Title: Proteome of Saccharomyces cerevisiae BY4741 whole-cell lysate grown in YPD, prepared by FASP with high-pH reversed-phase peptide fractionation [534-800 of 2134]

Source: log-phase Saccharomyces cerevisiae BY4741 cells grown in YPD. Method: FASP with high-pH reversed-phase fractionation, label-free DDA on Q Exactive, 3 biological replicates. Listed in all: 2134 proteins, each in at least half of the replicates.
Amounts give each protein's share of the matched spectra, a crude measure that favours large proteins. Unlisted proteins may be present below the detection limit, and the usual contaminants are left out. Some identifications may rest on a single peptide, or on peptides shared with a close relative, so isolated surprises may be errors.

- RPS29B – Small ribosomal subunit protein uS14B; 290 ppm
- YDL086W – Putative carboxymethylenebutenolidase; 290 ppm
- CAJ1 – Protein CAJ1; 290 ppm
- MAP2 – Methionine aminopeptidase 2; 290 ppm
- NOT3 – General negative regulator of transcription subunit 3; 290 ppm
- DSK2 – Ubiquitin domain-containing protein DSK2; 280 ppm
- CAR1 – Arginase; 280 ppm
- GAS5 – 1,3-beta-glucanosyltransferase GAS5; 280 ppm
- DLD2 – D-2-hydroxyglutarate--pyruvate transhydrogenase DLD2; 280 ppm
- CRN1 – Coronin-like protein; 280 ppm
- RIP1 – Cytochrome b-c1 complex subunit Rieske, mitochondrial; 280 ppm
- PHB2 – Prohibitin-2; 280 ppm
- KES1 – Oxysterol-binding protein homolog 4; 280 ppm
- THR1 – Homoserine kinase; 280 ppm
- HRP1 – Nuclear polyadenylated RNA-binding protein 4; 280 ppm
- RFS1 – Protein RFS1; 280 ppm
- CKA2 – Casein kinase II subunit alpha'; 280 ppm
- LSC2 – Succinate--CoA ligase [ADP-forming] subunit beta, mitochondrial; 280 ppm
- ARI1 – NADPH-dependent aldehyde reductase ARI1; 280 ppm
- PRE10 – Probable proteasome subunit alpha type-7; 280 ppm
- RPL38 – Large ribosomal subunit protein eL38; 280 ppm
- CDC10 – Cell division control protein 10; 280 ppm
- SEC31 – Protein transport protein SEC31; 270 ppm
- SDS22 – Protein phosphatase 1 regulatory subunit SDS22; 270 ppm
- GDH3 – NADP-specific glutamate dehydrogenase 2; 270 ppm
- TOM40 – Mitochondrial import receptor subunit TOM40; 270 ppm
- CIR1 – Probable electron transfer flavoprotein subunit beta; 270 ppm
- PRE4 – Proteasome subunit beta type-7; 270 ppm
- CCT6 – T-complex protein 1 subunit zeta; 270 ppm
- PRE8 – Proteasome subunit alpha type-2; 270 ppm
- MIC60 – MICOS complex subunit MIC60; 270 ppm
- RPL21A – Large ribosomal subunit protein eL21A; 270 ppm
- FPR3 – Peptidyl-prolyl cis-trans isomerase; 270 ppm
- VAC8 – Vacuolar protein 8; 270 ppm
- RPL24A – Large ribosomal subunit protein eL24A; 270 ppm
- RTN1 – Reticulon-like protein 1; 270 ppm
- LIA1 – Deoxyhypusine hydroxylase; 260 ppm
- PET10 – Protein PET10; 260 ppm
- MDH3 – Malate dehydrogenase, peroxisomal; 260 ppm
- GSF2 – Glucose-signaling factor 2; 260 ppm
- GCD6 – Translation initiation factor eIF2B subunit epsilon; 260 ppm
- ALD2 – Aldehyde dehydrogenase [NAD(P)+] 1; 260 ppm
- TRR2 – Thioredoxin reductase 2, mitochondrial; 260 ppm
- RET2 – Coatomer subunit delta; 260 ppm
- IDP3 – Isocitrate dehydrogenase [NADP]; 260 ppm
- CWH41 – Mannosyl-oligosaccharide glucosidase; 260 ppm
- NTF2 – Nuclear transport factor 2; 260 ppm
- PAN5 – 2-dehydropantoate 2-reductase; 260 ppm
- RPL21B – Large ribosomal subunit protein eL21B; 260 ppm
- HOG1 – Mitogen-activated protein kinase HOG1; 260 ppm
- PRS5 – Ribose-phosphate pyrophosphokinase 5; 260 ppm
- YPT7 – Ypt/Rab-type GTPase YPT7; 250 ppm
- MTC1 – Maintenance of telomere capping protein 1; 250 ppm
- FSH1 – Family of serine hydrolases 1; 250 ppm
- EUG1 – Protein disulfide-isomerase EUG1; 250 ppm
- TSL1 – Trehalose synthase complex regulatory subunit TSL1; 250 ppm
- SDS24 – Protein SDS24; 250 ppm
- RPL24B – Large ribosomal subunit protein eL24B; 250 ppm
- RBG2 – Ribosome-interacting GTPase 2; 250 ppm
- ASP1 – L-asparaginase 1; 250 ppm
- LYS1 – Saccharopine dehydrogenase [NAD(+), L-lysine-forming]; 250 ppm
- ETR1 – Enoyl-[acyl-carrier-protein] reductase, mitochondrial; 250 ppm
- OYE3 – NADPH dehydrogenase 3; 250 ppm
- SNF7 – Vacuolar-sorting protein SNF7; 250 ppm
- CUE5 – Ubiquitin-binding protein CUE5; 250 ppm
- PRD1 – Saccharolysin; 250 ppm
- CPA2 – Carbamoyl phosphate synthase arginine-specific large chain; 250 ppm
- YKR018C – IML2-like protein YKR018C; 250 ppm
- NOP56 – Nucleolar protein 56; 250 ppm
- PPX1 – Polyphosphatase; 250 ppm
- ATP4 – ATP synthase subunit 4, mitochondrial; 240 ppm
- TRP3 – Multifunctional tryptophan biosynthesis protein; 240 ppm
- RNQ1 – [PIN+] prion protein RNQ1; 240 ppm
- FBP1 – Fructose-1,6-bisphosphatase; 240 ppm
- ERO1 – Endoplasmic oxidoreductin-1; 240 ppm
- RPN11 – Ubiquitin carboxyl-terminal hydrolase RPN11; 240 ppm
- SAM4 – Homocysteine S-methyltransferase 2; 240 ppm
- COQ5 – 2-methoxy-6-polyprenyl-1,4-benzoquinol methylase, mitochondrial; 240 ppm
- RCN2 – Regulator of calcineurin 2; 240 ppm
- ZPR1 – Zinc finger chaperone ZPR1; 240 ppm
- MIS1 – C-1-tetrahydrofolate synthase, mitochondrial; 240 ppm
- SOL3 – 6-phosphogluconolactonase 3; 240 ppm
- TIF11 – Eukaryotic translation initiation factor 1A; 240 ppm
- CYC8 – General transcriptional corepressor CYC8; 240 ppm
- RSC8 – Chromatin structure-remodeling complex protein RSC8; 240 ppm
- ADE2 – Phosphoribosylaminoimidazole carboxylase; 240 ppm
- GGA2 – ADP-ribosylation factor-binding protein GGA2; 240 ppm
- PRE3 – Proteasome subunit beta type-1; 240 ppm
- PUP3 – Proteasome subunit beta type-3; 240 ppm
- SHE10 – Outer spore wall assembly protein SHE10; 240 ppm
- HBT1 – Protein HBT1; 230 ppm
- POL30 – Proliferating cell nuclear antigen; 230 ppm
- DEF1 – RNA polymerase II degradation factor 1; 230 ppm
- TOM22 – Mitochondrial import receptor subunit TOM22; 230 ppm
- TOH1 – Probable circularly permuted 1,3-beta-glucanase YJL171C; 230 ppm
- PWP1 – Periodic tryptophan protein 1; 230 ppm
- ECM14 – Inactive metallocarboxypeptidase ECM14; 230 ppm
- PFY1 – Profilin; 230 ppm
- URA8 – CTP synthase 2; 230 ppm
- GCV3 – Glycine cleavage system H protein, mitochondrial; 220 ppm
- LEU1 – 3-isopropylmalate dehydratase; 220 ppm
- CCS1 – Superoxide dismutase 1 copper chaperone; 220 ppm
- YCK1 – Casein kinase I homolog 1; 220 ppm
- PPH21 – Serine/threonine-protein phosphatase PP2A-1 catalytic subunit; 220 ppm
- SCJ1 – DnaJ-related protein SCJ1; 220 ppm
- PRS1 – Ribose-phosphate pyrophosphokinase 1; 220 ppm
- ENT2 – Epsin-2; 220 ppm
- PIM1 – Lon protease homolog, mitochondrial; 220 ppm
- GCY1 – Glycerol 2-dehydrogenase (NADP(+)); 220 ppm
- RPN6 – 26S proteasome regulatory subunit RPN6; 220 ppm
- HFD1 – Fatty aldehyde dehydrogenase HFD1; 220 ppm
- SKP1 – Suppressor of kinetochore protein 1; 220 ppm
- MTD1 – Methylenetetrahydrofolate dehydrogenase [NAD(+)]; 220 ppm
- RAD23 – UV excision repair protein RAD23; 220 ppm
- SRM1 – Guanine nucleotide exchange factor SRM1; 220 ppm
- APD1 – Actin patches distal protein 1; 210 ppm
- CAP2 – F-actin-capping protein subunit beta; 210 ppm
- TMA10 – Translation machinery-associated protein 10; 210 ppm
- PLB1 – Lysophospholipase 1; 210 ppm
- HSP150 – Cell wall mannoprotein HSP150; 210 ppm
- PPH22 – Serine/threonine-protein phosphatase PP2A-2 catalytic subunit; 210 ppm
- HSP12 – 12 kDa heat shock protein; 210 ppm
- AYR1 – NADPH-dependent 1-acyldihydroxyacetone phosphate reductase; 210 ppm
- SBA1 – Co-chaperone protein SBA1; 210 ppm
- KRE2 – Glycolipid 2-alpha-mannosyltransferase; 210 ppm
- PHO3 – Constitutive acid phosphatase; 210 ppm
- APE2 – Aminopeptidase 2, mitochondrial; 210 ppm
- PMU1 – Probable phosphoglycerate mutase PMU1; 210 ppm
- RPS29A – Small ribosomal subunit protein uS14A; 210 ppm
- MMS2 – Ubiquitin-conjugating enzyme variant MMS2; 210 ppm
- PRE7 – Proteasome subunit beta type-6; 210 ppm
- PRE6 – Proteasome subunit alpha type-4; 210 ppm
- NOP1 – rRNA 2'-O-methyltransferase fibrillarin; 210 ppm
- YIR035C – Uncharacterized oxidoreductase YIR035C; 210 ppm
- PRE1 – Proteasome subunit beta type-4; 210 ppm
- CAP1 – F-actin-capping protein subunit alpha; 210 ppm
- CRM1 – Exportin-1; 200 ppm
- NIT3 – Omega-amidase NIT3; 200 ppm
- CIR2 – Probable electron transfer flavoprotein-ubiquinone oxidoreductase, mitochondrial; 200 ppm
- MDM38 – Mitochondrial distribution and morphology protein 38; 200 ppm
- APE4 – Aspartyl aminopeptidase 4; 200 ppm
- ZEO1 – Protein ZEO1; 200 ppm
- YLR460C – Uncharacterized protein YLR460C; 200 ppm
- YMR074C – Uncharacterized protein YMR074C; 200 ppm
- HTA1 – Histone H2A.1; 200 ppm
- CYC1 – Cytochrome c isoform 1; 200 ppm
- SMI1 – Cell wall assembly regulator SMI1; 200 ppm
- AIM45 – Probable electron transfer flavoprotein subunit alpha, mitochondrial; 200 ppm
- YER156C – MYG1 protein YER156C; 200 ppm
- YCP4 – Flavoprotein-like protein YCP4; 200 ppm
- URA7 – CTP synthase 1; 200 ppm
- DBP1 – ATP-dependent RNA helicase DBP1; 200 ppm
- NNR2 – ATP-dependent (S)-NAD(P)H-hydrate dehydratase; 200 ppm
- ARX1 – Probable metalloprotease ARX1; 190 ppm
- OSM1 – Fumarate reductase 2; 190 ppm
- SPT5 – Transcription elongation factor SPT5; 190 ppm
- SCW4 – Probable family 17 glucosidase SCW4; 190 ppm
- YJL055W – LOG family protein YJL055W; 190 ppm
- MRT4 – Ribosome assembly factor MRT4; 190 ppm
- NFS1 – Cysteine desulfurase, mitochondrial; 190 ppm
- GGC1 – Mitochondrial GTP/GDP carrier protein 1; 190 ppm
- MCA1 – Metacaspase-1; 190 ppm
- UBP12 – Ubiquitin carboxyl-terminal hydrolase 12; 190 ppm
- YGR210C – Uncharacterized GTP-binding protein YGR210C; 190 ppm
- HEM13 – Oxygen-dependent coproporphyrinogen-III oxidase; 190 ppm
- LSB5 – LAS seventeen-binding protein 5; 190 ppm
- YLR419W – Putative ATP-dependent RNA helicase YLR419W; 190 ppm
- HPT1 – Hypoxanthine-guanine phosphoribosyltransferase; 190 ppm
- SNF1 – Carbon catabolite-derepressing protein kinase; 190 ppm
- SPA2 – Protein SPA2; 190 ppm
- PTC3 – Protein phosphatase 2C homolog 3; 190 ppm
- TIM50 – Mitochondrial import inner membrane translocase subunit TIM50; 190 ppm
- WBP1 – Dolichyl-diphosphooligosaccharide--protein glycosyltransferase subunit WBP1; 190 ppm
- ENT1 – Epsin-1; 190 ppm
- PEP1 – Vacuolar protein sorting/targeting protein VPS10; 190 ppm
- YNR034W-A – Uncharacterized protein YNR034W-A; 180 ppm
- RPO21 – DNA-directed RNA polymerase II subunit RPB1; 180 ppm
- PDX1 – Pyruvate dehydrogenase complex protein X component, mitochondrial; 180 ppm
- AIM2 – Protein AIM2; 180 ppm
- HGH1 – Protein HGH1; 180 ppm
- UFD1 – Ubiquitin fusion degradation protein 1; 180 ppm
- EMP24 – Endosomal protein P24B; 180 ppm
- LYS4 – Homoaconitase, mitochondrial; 180 ppm
- AHA1 – Hsp90 co-chaperone AHA1; 180 ppm
- CLU1 – Clustered mitochondria protein 1; 180 ppm
- DDI1 – DNA damage-inducible protein 1; 180 ppm
- MGM101 – Mitochondrial genome maintenance protein MGM101; 180 ppm
- CDC34 – Ubiquitin-conjugating enzyme E2-34 kDa; 180 ppm
- YNR021W – UPF0674 endoplasmic reticulum membrane protein YNR021W; 180 ppm
- CDC12 – Cell division control protein 12; 180 ppm
- GLR1 – Glutathione reductase; 180 ppm
- RFC3 – Replication factor C subunit 3; 180 ppm
- DAL7 – Malate synthase 2; 180 ppm
- ABF2 – ARS-binding factor 2, mitochondrial; 180 ppm
- YBR056W – Uncharacterized glycosyl hydrolase YBR056W; 180 ppm
- TOM1 – E3 ubiquitin-protein ligase TOM1; 180 ppm
- YJL068C – S-formylglutathione hydrolase; 180 ppm
- RBG1 – Ribosome-interacting GTPase 1; 180 ppm
- CDC21 – Thymidylate synthase; 170 ppm
- RPL15A – Large ribosomal subunit protein eL15A; 170 ppm
- FCY1 – Cytosine deaminase; 170 ppm
- YPT31 – GTP-binding protein YPT31/YPT8; 170 ppm
- YPR148C – Uncharacterized protein YPR148C; 170 ppm
- DOA1 – Protein DOA1; 170 ppm
- HAM1 – Inosine triphosphate pyrophosphatase; 170 ppm
- IRC24 – Benzil reductase ((S)-benzoin forming) IRC24; 170 ppm
- ARC18 – Actin-related protein 2/3 complex subunit 3; 170 ppm
- SDH1 – Succinate dehydrogenase [ubiquinone] flavoprotein subunit, mitochondrial; 170 ppm
- PHO13 – 4-nitrophenylphosphatase; 170 ppm
- SER3 – D-3-phosphoglycerate dehydrogenase 1; 170 ppm
- CDC42 – Cell division control protein 42; 170 ppm
- SXM1 – Importin beta SMX1; 170 ppm
- TMA20 – Translation machinery-associated protein 20; 170 ppm
- YLR257W – Uncharacterized protein YLR257W; 170 ppm
- CYC7 – Cytochrome c isoform 2; 170 ppm
- NQM1 – Transaldolase NQM1; 170 ppm
- RPP1A – Large ribosomal subunit protein P1A; 170 ppm
- VPS4 – Vacuolar protein sorting-associated protein 4; 170 ppm
- MSC7 – Putative aldehyde dehydrogenase-like protein YHR039C; 170 ppm
- GCN3 – Translation initiation factor eIF2B subunit alpha; 170 ppm
- YMR090W – UPF0659 protein YMR090W; 170 ppm
- NNR1 – NAD(P)H-hydrate epimerase; 170 ppm
- RTT103 – Regulator of Ty1 transposition protein 103; 170 ppm
- TIF4632 – Eukaryotic initiation factor 4F subunit p130; 170 ppm
- BNA1 – 3-hydroxyanthranilate 3,4-dioxygenase; 170 ppm
- ALD5 – Aldehyde dehydrogenase 5, mitochondrial; 170 ppm
- SEC18 – Vesicular-fusion protein SEC18; 170 ppm
- FRA1 – Putative Xaa-Pro aminopeptidase FRA1; 170 ppm
- RDI1 – Rho GDP-dissociation inhibitor; 170 ppm
- GLN4 – Glutamine--tRNA ligase; 170 ppm
- SOL2 – 6-phosphogluconolactonase-like protein 2; 170 ppm
- GCD7 – Translation initiation factor eIF2B subunit beta; 170 ppm
- AIM6 – Altered inheritance of mitochondria protein 6; 170 ppm
- SFA1 – S-(hydroxymethyl)glutathione dehydrogenase; 170 ppm
- SUI1 – Eukaryotic translation initiation factor eIF-1; 160 ppm
- SEC23 – Protein transport protein SEC23; 160 ppm
- BNA6 – Nicotinate-nucleotide pyrophosphorylase [carboxylating]; 160 ppm
- NMT1 – Glycylpeptide N-tetradecanoyltransferase; 160 ppm
- YCR102C – Uncharacterized protein YCR102C; 160 ppm
- TDA3 – Putative oxidoreductase TDA3; 160 ppm
- TIM44 – Mitochondrial import inner membrane translocase subunit TIM44; 160 ppm
- ERG27 – 3-keto-steroid reductase ERG27; 160 ppm
- RPL34A – Large ribosomal subunit protein eL34A; 160 ppm
- SRC1 – Inner nuclear membrane protein SRC1; 160 ppm
- YTA7 – ATPase histone chaperone YTA7; 160 ppm
- YJR096W – Uncharacterized oxidoreductase YJR096W; 160 ppm
- YJR094W-A – RPL43B, Ribosomal 60S subunit protein L43B; 160 ppm
- GLO1 – Glyoxalase I; 160 ppm
- GUT2 – Glycerol-3-phosphate dehydrogenase, mitochondrial; 160 ppm
- KTR4 – Probable mannosyltransferase KTR4; 160 ppm
- STE23 – A-factor-processing enzyme; 160 ppm
- TAF14 – Transcription initiation factor TFIID subunit 14; 160 ppm
- GCV1 – Aminomethyltransferase, mitochondrial; 160 ppm
- BBC1 – Myosin tail region-interacting protein MTI1; 160 ppm
- TUM1 – Thiosulfate sulfurtransferase TUM1; 160 ppm
- NFU1 – NifU-like protein, mitochondrial; 160 ppm
- ARC15 – Actin-related protein 2/3 complex subunit 5; 160 ppm
- UGA2 – Succinate-semialdehyde dehydrogenase [NADP(+)]; 160 ppm
- UBC4 – Ubiquitin-conjugating enzyme E2 4; 160 ppm
- RPB3 – DNA-directed RNA polymerase II subunit RPB3; 160 ppm
- CDC28 – Cyclin-dependent kinase 1; 160 ppm
- RRP1 – Ribosomal RNA-processing protein 1; 160 ppm
- PHO8 – Repressible alkaline phosphatase; 160 ppm
- ARG5,6 – Protein ARG5,6, mitochondrial; 150 ppm
- FPR4 – FK506-binding protein 4; 150 ppm
- APT1 – Adenine phosphoribosyltransferase 1; 150 ppm
- PMA1 – Plasma membrane ATPase 1; 150 ppm